Title: Complex I assembly factor TMEM126B, mitochondrial (Tmem126b), Mus musculus [Q9D1R1]

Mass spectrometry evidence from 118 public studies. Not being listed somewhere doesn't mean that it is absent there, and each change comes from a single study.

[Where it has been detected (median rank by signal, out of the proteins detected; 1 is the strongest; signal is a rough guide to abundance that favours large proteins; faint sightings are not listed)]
adipose tissue | #1700 of 6500 (1 study)
kidney tubules | #1700 of 6100 (2 studies, 1400 to 2000)
brown adipose tissue | #1600 of 4700 (8 studies, middle half 1200 to 1800)
left ventricle | #2000 of 5100 (2 studies, 1900 to 2000)
right ventricle | #2200 of 4900 (1 study)
heart left ventricle | #2300 of 5000 (1 study)
small intestine | #2700 of 6900 (1 study)
soleus muscle | #2400 of 5000 (3 studies, 2000 to 3100)
cardiomyocytes | #2100 of 3900 (2 studies, 1200 to 3000)
heart | #2600 of 4900 (11 studies, middle half 2100 to 2900)
kidney | #3200 of 6800 (9 studies, middle half 2400 to 4100)
skeletal muscle | #2700 of 4600 (3 studies, 2100 to 3100)
quadriceps muscle | #2600 of 4200 (2 studies, 2100 to 3100)
dorsal root ganglion | #3800 of 8800 (2 studies, 3700 to 3900)
liver | #3100 of 5800 (32 studies, middle half 2800 to 3600)
hippocampus | #3400 of 6800 (5 studies, 930 to 5100)
subcutaneous adipose tissue | #3900 of 8700 (1 study)
J774A.1 cells | #3300 of 5900 (1 study)
hepatocytes | #3500 of 6600 (3 studies, 1300 to 3500)
splenic red pulp macrophages | #3500 of 6400 (1 study)
immortalized macrophages | #3100 of 4900 (1 study)
cardiac outflow tract | #3500 of 6200 (1 study)
cerebral cortex | #3700 of 7100 (2 studies, 3200 to 4200)
primary neurons | #4300 of 9200 (1 study)
visceral adipose tissue | #4300 of 8700 (1 study)
BV-2 cells | #4400 of 8100 (1 study)
Neuro-2a cells | #4200 of 7200 (2 studies, 3700 to 4600)
neural progenitor cells | #3900 of 6300 (1 study)
spinal cord stem cell cultures | #4500 of 7700 (1 study)
brain | #4500 of 7600 (7 studies, 2700 to 6400)
brain endothelial cells | #4400 of 7200 (1 study)
stomach | #4400 of 7100 (1 study)
cortex | #4300 of 6700 (1 study)
colon epithelium (Mus musculus with Citrobacter rodentium) | #4200 of 6300 (1 study)
C2C12 cells | #4600 of 7200 (1 study)
hippocampal neurons | #4700 of 7300 (2 studies, 4500 to 4900)
ML-1 cells | #4700 of 7100 (1 study)
intestine | #5000 of 8000 (1 study)
peritoneal macrophages | #4700 of 6800 (1 study)
hepatoma cells | #5300 of 8600 (1 study)
embryonic stem cells | #5000 of 7500 (2 studies, 4700 to 5200)
CD8+ T cells | #5000 of 7400 (2 studies)
IMG microglial cells | #5300 of 8300 (1 study)
B16-F10 cells | #5100 of 7400 (1 study)
spleen | #5500 of 8300 (3 studies, 4900 to 5800)
colon epithelial cells | #5300 of 7700 (1 study)
embryonic fibroblasts | #5600 of 8200 (5 studies, 3500 to 5900)

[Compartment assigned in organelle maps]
mitochondrion | liver

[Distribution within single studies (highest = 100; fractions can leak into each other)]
hippocampus 100, cerebral cortex 13
kidney 100, liver 90, brain 48
dorsal spinal cord 100, dorsal root ganglion 83, paw skin 40, sciatic nerve 19
fractions of 4T1 cells: blebbisomes 100, 2800 g pellet 67, motile vesicles 37, large extracellular vesicles 13

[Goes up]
Compound 27 Elovl1 inhibitor (7 days) vs vehicle [membrane fraction of bone marrow cells from INR leukemic mice co-cultured with bone marrow endothelial cells]: 1.9-fold (n=3)
Zbed6 knockout vs wild type [C2C12 mouse myoblast cells]: 1.9-fold
CD3/CD28 activation for 48 h vs non-stimulated, empty vector [primary CD4+ T cells from mice transduced with an empty vector]: 1.5-fold (n=4)
Ctu1 knockout vs control, both with 50 nM rapamycin [mouse EPP2 pancreatic cancer cells with doxycycline-induced Cas9]: 2-fold (n=5)
Elp3 knockout vs control, both with 50 nM rapamycin [mouse EPP2 pancreatic cancer cells with doxycycline-induced Cas9]: 2.2-fold (n=5)
Lrpprc knockout vs control at 7 weeks of age [Percoll-purified mitochondria from hearts of mice]: 1.8-fold (n=4)
4 weeks vs 1 week of age [kidney of C57BL/6J mice]: 1.7-fold (n=10)
NPLC0393 vs no NPLC0393, both with CCl4 [liver of male C57BL/6 mice]: 1.4-fold (n=3)
4 weeks vs 1 week of age [liver of C57BL/6J mice]: 2.3-fold (n=10)
p62 T352A knock-in vs p62 wild type, both with hepatocyte Atg7 knockout [cytoplasmic fraction of livers from 3-month-old C57BL/6 mice]: 2.6-fold
Ndufs4 knockout vs non-targeting control [allograft tumors of mouse melanoma cells grown in C57BL/6 mice]: 1.5-fold (n=4)
24 h 2D culture of primary hepatocytes vs whole liver [primary hepatocytes isolated from liver of adult male C57BL/6NTac mice and 2D-cultured vs liver of adult male C57BL/6NTac mice]: quantified only in Cultured 24 h (n=8)
zygotene vs leptotene spermatocytes [sorted male germ cells from mouse testis]: 3.2-fold (n=3)
cold (5 °C) vs thermoneutral (30 °C), 3 weeks [subcutaneous white adipose tissue of male C57BL/6J mice]: 3.1-fold (n=5)
Mov10l1 conditional knockout vs littermate control [testes of adult mice]: 2.5-fold (n=5)

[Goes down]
FOXK1 overexpression vs empty vector, both activated with CD3/CD28 for 48 h [primary CD4+ T cells from mice transduced with a Foxk1 vector vs primary CD4+ T cells from mice transduced with an empty vector]: 1.5-fold (n=4)
heterozygous Chchd10 mutant knock-in vs wild type [heart tissue of mice]: 1.8-fold (n=4)
LPS (6 h) vs untreated [immortalized mouse macrophages (wild type)]: 3.7-fold (n=3)
LPS (24 h) vs untreated [immortalized mouse macrophages (wild type)]: 3.1-fold (n=3)
LPS (6 h) vs untreated, in MARCKS knockout cells [immortalized mouse macrophages with CRISPR MARCKS knockout]: 4.7-fold (n=3)
LPS (24 h) vs untreated, in MARCKS knockout cells [immortalized mouse macrophages with CRISPR MARCKS knockout]: 3.8-fold (n=3)
CCl4 vs olive oil control [liver of male C57BL/6 mice]: 1.4-fold (n=3)
IMT vs vehicle, both on a chow diet [liver tissue of adult male C57BL/6N mice on a chow diet]: 2.5-fold (n=3)
IMT vs vehicle, both on a high-fat diet [liver tissue of adult male C57BL/6N mice on a high-fat diet]: 2.1-fold (n=3)
IMT vs vehicle, both on a chow diet [ultrapure mitochondria isolated from liver of adult male C57BL/6N mice on a chow diet]: 3.1-fold (n=3)
IMT vs vehicle, both on a high-fat diet [ultrapure mitochondria isolated from liver of adult male C57BL/6N mice on a high-fat diet]: 3-fold (n=3)
advanced NASH (fibrotic) vs normal [liver of mice]: 1.5-fold (n=8)
liver-specific Lonp1 knockout vs wild type [liver of mice]: 1.6-fold (n=3)
hepatocyte-specific Atg7 knockout vs control [cytoplasmic fraction of livers from 3-month-old C57BL/6 mice]: 3.3-fold
hepatocyte Atg7 knockout with p62 S351A vs control [cytoplasmic fraction of livers from 3-month-old C57BL/6 mice]: 1.9-fold
postnatal day 5 vs day 2 [oocytes isolated from mouse ovaries]: quantified only in P2 (n=6)
Pkp2 conditional knockout vs control [right ventricle of mice]: 1.6-fold (n=5)

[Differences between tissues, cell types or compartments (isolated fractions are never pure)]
kidney vs brain [Mus musculus]: 2-fold higher (n=2)
liver vs brain [Mus musculus]: 1.9-fold higher (n=2)